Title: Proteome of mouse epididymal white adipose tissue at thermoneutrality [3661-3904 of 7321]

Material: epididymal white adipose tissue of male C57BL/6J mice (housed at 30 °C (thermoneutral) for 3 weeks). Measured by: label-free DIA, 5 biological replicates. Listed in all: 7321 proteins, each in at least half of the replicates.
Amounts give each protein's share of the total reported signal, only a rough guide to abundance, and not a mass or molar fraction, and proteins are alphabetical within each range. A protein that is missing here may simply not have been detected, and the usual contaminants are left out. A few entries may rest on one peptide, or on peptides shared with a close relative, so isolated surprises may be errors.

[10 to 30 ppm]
Abcb1b/Abcb4/Abcb1a (ATP-dependent translocase ABCB1) [P06795]; Abcf3 (ATP-binding cassette sub-family F member 3) [Q8K268]; Ablim2 (Actin-binding LIM protein 2) [Q8BL65]; Adss1 (Adenylosuccinate synthetase isozyme 1) [P28650]; Akap1 (A-kinase anchor protein 1, mitochondrial) [O08715]; Akap4 (A-kinase anchor protein 4) [Q60662]; Alox15 (Polyunsaturated fatty acid lipoxygenase ALOX15) [P39654]; Alyref/Alyref2 (THO complex subunit 4) [O08583]; Amy1/Amy2a5 (Alpha-amylase 1) [P00687]; Anapc5 (Anaphase-promoting complex subunit 5) [Q8BTZ4]; Ankle2 (Ankyrin repeat and LEM domain-containing protein 2) [Q6P1H6]; Ankrd46 (Ankyrin repeat domain-containing protein 46) [Q8BTZ5]; Apcs (Serum amyloid P-component) [P12246]; Araf (Serine/threonine-protein kinase A-Raf) [P04627]; Arfgap1 (ADP-ribosylation factor GTPase-activating protein 1) [Q9EPJ9]; Arhgef2 (Rho guanine nucleotide exchange factor 2) [Q60875]; Armc8 (Armadillo repeat-containing protein 8) [Q9DBR3]; Atp6v1d (V-type proton ATPase subunit D) [P57746].
Bacc1 (BPTF-associated chromatin complex component 1) [Q9DCT6]; Bad (Bcl2-associated agonist of cell death) [Q61337]; Bag2 (BAG family molecular chaperone regulator 2) [Q91YN9]; Bak1 (Bcl-2 homologous antagonist/killer) [O08734]; Bcap29 (B-cell receptor-associated protein 29) [Q61334]; Bcas2 (Pre-mRNA-splicing factor SPF27) [Q9D287]; Bccip (BRCA2 and CDKN1A-interacting protein) [Q9CWI3]; Bet1l (BET1-like protein) [O35153]; Bicd2 (Protein bicaudal D homolog 2) [Q921C5]; Bok (Bcl-2-related ovarian killer protein) [O35425]; C1qb (Complement C1q subcomponent subunit B) [P14106]; Cbl (E3 ubiquitin-protein ligase CBL) [P22682]; Cbs (Cystathionine beta-synthase) [Q91WT9]; Ccar1 (Cell division cycle and apoptosis regulator protein 1) [Q8CH18]; Ccm2 (Cerebral cavernous malformations protein 2 homolog) [Q8K2Y9]; Cd109 (CD109 antigen) [Q8R422]; Cd48 (CD48 antigen) [P18181]; Cda (Cytidine deaminase) [P56389].
Cdh11 (Cadherin-11) [P55288]; Cdk16/Cdk17 (Cyclin-dependent kinase 16) [Q04735]; Celf1/Celf2 (CUGBP Elav-like family member 1) [P28659]; Chid1 (Chitinase domain-containing protein 1) [Q922Q9]; Chmp1b1/Chmp1b2 (Charged multivesicular body protein 1B1) [Q99LU0]; Chordc1 (Cysteine and histidine-rich domain-containing protein 1) [Q9D1P4]; Ckap5 (Cytoskeleton-associated protein 5) [A2AGT5]; Clptm1l (Lipid scramblase CLPTM1L) [Q8BXA5]; Cnp (2',3'-cyclic-nucleotide 3'-phosphodiesterase) [P16330]; Commd1 (COMM domain-containing protein 1) [Q8K4M5]; Coq5 (2-methoxy-6-polyprenyl-1,4-benzoquinol methylase, mitochondrial) [Q9CXI0]; Cpsf3 (Cleavage and polyadenylation specificity factor subunit 3) [Q9QXK7]; Cul4b/Cul4a (Cullin-4B) [A2A432]; Cxadr (Coxsackievirus and adenovirus receptor homolog) [P97792]; Cyba (Cytochrome b-245 light chain) [Q61462]; Cyp2d26 (Cytochrome P450 2D26) [Q8CIM7]; Cyp2d9 (Cytochrome P450 2D9) [P11714]; Dap3 (Small ribosomal subunit protein mS29) [Q9ER88].
Dctn5 (Dynactin subunit 5) [Q9QZB9]; Dcun1d3 (DCN1-like protein 3) [Q8K0V2]; Ddx21 (Nucleolar RNA helicase 2) [Q9JIK5]; Dera (Deoxyribose-phosphate aldolase) [Q91YP3]; Dhrs3 (Short-chain dehydrogenase/reductase 3) [O88876]; Dhx32 (Putative pre-mRNA-splicing factor ATP-dependent RNA helicase DHX32) [Q8BZS9]; Dipk2a (Divergent protein kinase domain 2A) [Q3USZ8]; Dis3l2 (DIS3-like exonuclease 2) [Q8CI75]; Dlg4/Dlg1 (Disks large homolog 4) [Q62108]; Dnajc10 (DnaJ homolog subfamily C member 10) [Q9DC23]; Dnajc19 (Mitochondrial import inner membrane translocase subunit TIM14) [Q9CQV7]; Dnase2 (Deoxyribonuclease-2-alpha) [P56542]; Dock10 (Dedicator of cytokinesis protein 10) [Q8BZN6]; Dock2 (Dedicator of cytokinesis protein 2) [Q8C3J5]; Edf1 (Endothelial differentiation-related factor 1) [Q9JMG1]; Eefsec (Selenocysteine-specific elongation factor) [Q9JHW4]; Efhc1 (EF-hand domain-containing protein 1) [Q9D9T8]; Eif2b4 (Translation initiation factor eIF2B subunit delta) [Q61749].
Eif2s3y (Eukaryotic translation initiation factor 2 subunit 3, Y-linked) [Q9Z0N2]; Emc7 (Endoplasmic reticulum membrane protein complex subunit 7) [Q9EP72]; Exoc5 (Exocyst complex component 5) [Q3TPX4]; Exoc7 (Exocyst complex component 7) [O35250]; Exosc9 (Exosome complex component RRP45) [Q9JHI7]; Fam114a1 (Protein Noxp20) [Q9D281]; Fbn2 (Fibrillin-2) [Q61555]; Fbxo6 (F-box only protein 6) [Q9QZN4]; Fbxo7 (F-box only protein 7) [Q3U7U3]; Fchsd1 (F-BAR and double SH3 domains protein 1) [Q6PFY1]; Fcn1 (Ficolin-1) [O70165]; Fnbp1 (Formin-binding protein 1) [Q80TY0]; Frmd8 (FERM domain-containing protein 8) [Q3UFK8]; Fstl1 (Follistatin-related protein 1) [Q62356]; Fto (Alpha-ketoglutarate-dependent dioxygenase FTO) [Q8BGW1]; G0s2 (G0/G1 switch protein 2) [Q61585]; Gab1 (GRB2-associated-binding protein 1) [Q9QYY0]; Gcat (2-amino-3-ketobutyrate coenzyme A ligase, mitochondrial) [O88986].
Gde1 (Glycerophosphodiester phosphodiesterase 1) [Q9JL56]; Get1 (Guided entry of tail-anchored proteins factor 1) [Q8K0D7]; Gga2 (ADP-ribosylation factor-binding protein GGA2) [Q6P5E6]; Ggct (Gamma-glutamylcyclotransferase) [Q9D7X8]; Ggcx (Vitamin K-dependent gamma-carboxylase) [Q9QYC7]; Gigyf2 (GRB10-interacting GYF protein 2) [Q6Y7W8]; Git2 (ARF GTPase-activating protein GIT2) [Q9JLQ2]; Glyat (Glycine N-acyltransferase) [Q91XE0]; Golga2 (Golgin subfamily A member 2) [Q921M4]; Gripap1 (GRIP1-associated protein 1) [Q8VD04]; Grk2 (Beta-adrenergic receptor kinase 1) [Q99MK8]; Grk3/Grk2 (G protein-coupled receptor kinase 3) [Q3UYH7]; Grsf1 (G-rich sequence factor 1) [Q8C5Q4]; Gulp1 (PTB domain-containing engulfment adapter protein 1) [Q8K2A1]; Hal (Histidine ammonia-lyase) [P35492]; Hccs (Holocytochrome c-type synthase) [P53702]; Hgd (Homogentisate 1,2-dioxygenase) [O09173]; Hikeshi (Protein Hikeshi) [Q9DD02].
Hoga1 (4-hydroxy-2-oxoglutarate aldolase, mitochondrial) [Q9DCU9]; Hspbp1 (Hsp70-binding protein 1) [Q99P31]; Ifih1 (Interferon-induced helicase C domain-containing protein 1) [Q8R5F7]; Ireb2 (Iron-responsive element-binding protein 2) [Q811J3]; Irgm1 (Immunity-related GTPase family M protein 1) [Q60766]; Itgb3 (Integrin beta-3) [O54890]; Itpr1 (Inositol 1,4,5-trisphosphate-gated calcium channel ITPR1) [P11881]; Itsn2 (Intersectin-2) [Q9Z0R6]; Kif2a (Kinesin-like protein KIF2A) [P28740]; Lactb (Serine beta-lactamase-like protein LACTB, mitochondrial) [Q9EP89]; Letmd1 (LETM1 domain-containing protein 1) [Q924L1]; Lmbrd2 (G-protein coupled receptor-associated protein LMBRD2) [Q8C561]; Lrrc17 (Leucine-rich repeat-containing protein 17) [Q9CXD9]; Lrriq3 (Leucine-rich repeat and IQ domain-containing protein 3) [Q14DL3]; Ly6e (Lymphocyte antigen 6E) [Q64253]; Map2k3/Map2k6 (Dual specificity mitogen-activated protein kinase kinase 3) [O09110]; Map2k4 (Dual specificity mitogen-activated protein kinase kinase 4) [P47809]; Mcrip1 (Mapk-regulated corepressor-interacting protein 1) [Q3UGS4].
Me3 (NADP-dependent malic enzyme, mitochondrial) [Q8BMF3]; Mmaa (Methylmalonic aciduria type A homolog, mitochondrial) [Q8C7H1]; Mocs1 (Molybdenum cofactor biosynthesis protein 1) [Q5RKZ7]; Mrpl10 (Large ribosomal subunit protein uL10m) [Q3TBW2]; Mrpl13 (Large ribosomal subunit protein uL13m) [Q9D1P0]; Mrpl18 (Large ribosomal subunit protein uL18m) [Q9CQL5]; Mrpl38 (Large ribosomal subunit protein mL38) [Q8K2M0]; Mrpl4 (Large ribosomal subunit protein uL4m) [Q9DCU6]; Mrpl40 (Large ribosomal subunit protein mL40) [Q9Z2Q5]; Msrb1 (Methionine-R-sulfoxide reductase B1) [Q9JLC3]; Mthfd1l (Monofunctional C1-tetrahydrofolate synthase, mitochondrial) [Q3V3R1]; Mxra8 (Matrix remodeling-associated protein 8) [Q9DBV4]; Nbea/Lrba (Neurobeachin) [Q9EPN1]; Nck2 (Cytoplasmic protein NCK2) [O55033]; Nmnat3 (Nicotinamide/nicotinic acid mononucleotide adenylyltransferase 3) [Q99JR6]; Nop58 (Nucleolar protein 58) [Q6DFW4]; Nubp2 (Cytosolic Fe-S cluster assembly factor NUBP2) [Q9R061]; Nup107 (Nuclear pore complex protein Nup107) [Q8BH74].
Odr4 (Protein odr-4 homolog) [Q4PJX1]; Ogfod3 (2-oxoglutarate and iron-dependent oxygenase domain-containing protein 3) [Q9D136]; Opa3 (Optic atrophy 3 protein homolog) [Q505D7]; P01665 (Ig kappa chain V-III region PC 7043); Pam16 (Mitochondrial import inner membrane translocase subunit TIM16) [Q9CQV1]; Paqr9 (Membrane progesterone receptor epsilon) [Q6TCG2]; Pdcl (Phosducin-like protein) [Q9DBX2]; Peak1 (Inactive tyrosine-protein kinase PEAK1) [Q69Z38]; Pex6 (Peroxisomal ATPase PEX6) [Q99LC9]; Pgam5 (Serine/threonine-protein phosphatase PGAM5, mitochondrial) [Q8BX10]; Phkg1 (Phosphorylase b kinase gamma catalytic chain, skeletal muscle/heart isoform) [P07934]; Pip4p2 (Type 2 phosphatidylinositol 4,5-bisphosphate 4-phosphatase) [Q9CZX7]; Pitpnm1 (Membrane-associated phosphatidylinositol transfer protein 1) [O35954]; Pkhd1l1 (Fibrocystin-L) [Q80ZA4]; Pkn1 (Serine/threonine-protein kinase N1) [P70268]; Plekho2 (Pleckstrin homology domain-containing family O member 2) [Q8K124]; Plod1 (Procollagen-lysine,2-oxoglutarate 5-dioxygenase 1) [Q9R0E2]; Plscr3 (Phospholipid scramblase 3) [Q9JIZ9].
Pm20d1 (N-fatty-acyl-amino acid synthase/hydrolase PM20D1) [Q8C165]; Pnpla8 (Calcium-independent phospholipase A2-gamma) [Q8K1N1]; Poldip3 (Polymerase delta-interacting protein 3) [Q8BG81]; Polr2c (DNA-directed RNA polymerase II subunit RPB3) [P97760]; Polr2h (DNA-directed RNA polymerases I, II, and III subunit RPABC3) [Q923G2]; Ppil1 (Peptidyl-prolyl cis-trans isomerase-like 1) [Q9D0W5]; Ppox (Protoporphyrinogen oxidase) [P51175]; Ppp1r12a (Protein phosphatase 1 regulatory subunit 12A) [Q9DBR7]; Ppp2r5c (Serine/threonine-protein phosphatase 2A 56 kDa regulatory subunit gamma isoform) [Q60996]; Ppp4r1 (Serine/threonine-protein phosphatase 4 regulatory subunit 1) [Q8K2V1]; Ppp4r3a (Serine/threonine-protein phosphatase 4 regulatory subunit 3A) [Q6P2K6]; Pqbp1 (Polyglutamine-binding protein 1) [Q91VJ5]; Prkx (cAMP-dependent protein kinase catalytic subunit PRKX) [Q922R0]; Psme4 (Proteasome activator complex subunit 4) [Q5SSW2]; Ptgr1 (Prostaglandin reductase 1) [Q91YR9]; Ptpn23 (Tyrosine-protein phosphatase non-receptor type 23) [Q6PB44]; Q8C3W1 (Uncharacterized protein C1orf198 homolog); Rab12 (Ras-related protein Rab-12) [P35283].
Rabepk (Rab9 effector protein with kelch motifs) [Q8VCH5]; Rabggtb (Geranylgeranyl transferase type-2 subunit beta) [P53612]; Ralgapa2 (Ral GTPase-activating protein subunit alpha-2) [A3KGS3]; Rbks (Ribokinase) [Q8R1Q9]; Rgs10 (Regulator of G-protein signaling 10) [Q9CQE5]; Rnmt (mRNA cap guanine-N(7) methyltransferase) [Q9D0L8]; Samd9l (Sterile alpha motif domain-containing protein 9-like) [Q69Z37]; Sanbr (SANT and BTB domain regulator of class switch recombination) [Q68FF0]; Sarnp (SAP domain-containing ribonucleoprotein) [Q9D1J3]; Sco1 (Protein SCO1 homolog, mitochondrial) [Q5SUC9]; Sec24a (Protein transport protein Sec24A) [Q3U2P1]; Senp3 (Sentrin-specific protease 3) [Q9EP97]; Sfxn2 (Sideroflexin-2) [Q925N2]; Sfxn5 (Sideroflexin-5) [Q925N0]; Sgpp1 (Sphingosine-1-phosphate phosphatase 1) [Q9JI99]; Sidt2 (SID1 transmembrane family member 2) [Q8CIF6]; Slc12a2 (Solute carrier family 12 member 2) [P55012]; Slc12a4 (Solute carrier family 12 member 4) [Q9JIS8].
Slc25a17 (Peroxisomal membrane protein PMP34) [O70579]; Slc66a3 (Solute carrier family 66 member 3) [Q8C6U2]; Slc6a13 (Sodium- and chloride-dependent GABA transporter 2) [P31649]; Smarca5 (SWI/SNF-related matrix-associated actin-dependent regulator of chromatin subfamily A member 5) [Q91ZW3]; Smarcc1/Smarcc2 (SWI/SNF complex subunit SMARCC1) [P97496]; Smtn (Smoothelin) [Q921U8]; Smu1 (WD40 repeat-containing protein SMU1) [Q3UKJ7]; Snx18 (Sorting nexin-18) [Q91ZR2]; Spg7 (Mitochondrial inner membrane m-AAA protease component paraplegin) [Q3ULF4]; Spryd7 (SPRY domain-containing protein 7) [Q3TFQ1]; Sqstm1 (Sequestosome-1) [Q64337]; Srpra (Signal recognition particle receptor subunit alpha) [Q9DBG7]; Stx16 (Syntaxin-16) [Q8BVI5]; Sult2a8 (Sulfotransferase 2A8) [Q8BGL3]; Supt16h (FACT complex subunit SPT16) [Q920B9]; Supv3l1 (ATP-dependent RNA helicase SUPV3L1, mitochondrial) [Q80YD1]; Tango2 (Transport and Golgi organization 2 homolog) [P54797]; Tapbpl (Tapasin-related protein) [Q8VD31].
Tbc1d22a (TBC1 domain family member 22A) [Q8R5A6]; Tcof1 (Treacle protein) [O08784]; Tgtp2/Tgtp1 (T-cell-specific guanine nucleotide triphosphate-binding protein 2) [Q3T9E4]; Tia1/Tial1 (Cytotoxic granule associated RNA binding protein TIA1) [P52912]; Timm17b (Mitochondrial import inner membrane translocase subunit Tim17-B) [Q9Z0V7]; Tmem53 (Transmembrane protein 53) [Q9D0Z3]; Tnpo2 (Transportin-2) [Q99LG2]; Tns3 (Tensin-3) [Q5SSZ5]; Tomm22 (Mitochondrial import receptor subunit TOM22 homolog) [Q9CPQ3]; Top2b (DNA topoisomerase 2-beta) [Q64511]; Tram1 (Translocating chain-associated membrane protein 1) [Q91V04]; Trappc2 (Trafficking protein particle complex subunit 2) [Q9CQP2]; Trim14 (Tripartite motif-containing protein 14) [Q8BVW3]; Trim47 (E3 ubiquitin-protein ligase TRIM47) [Q8C0E3]; Tspan14 (Tetraspanin-14) [Q8QZY6]; Txndc15 (Thioredoxin domain-containing protein 15) [Q6P6J9]; Ube2g1 (Ubiquitin-conjugating enzyme E2 G1) [P62254]; Ube2o ((E3-independent) E2 ubiquitin-conjugating enzyme UBE2O) [Q6ZPJ3].
Ublcp1 (Ubiquitin-like domain-containing CTD phosphatase 1) [Q8BGR9]; Uprt (Uracil phosphoribosyltransferase homolog) [B1AVZ0]; Uroc1 (Urocanate hydratase) [Q8VC12]; Usp40 (Ubiquitin carboxyl-terminal hydrolase 40) [Q8BWR4]; Wdr82 (WD repeat-containing protein 82) [Q8BFQ4]; Wdr91 (WD repeat-containing protein 91) [Q7TMQ7]; Yipf4 (Protein YIPF4) [Q8C407]; Ythdf1/Ythdf3/Ythdf2 (YTH domain-containing family protein 1) [P59326]; Zcchc8 (Zinc finger CCHC domain-containing protein 8) [Q9CYA6]; Zfand6 (AN1-type zinc finger protein 6) [Q9DCH6].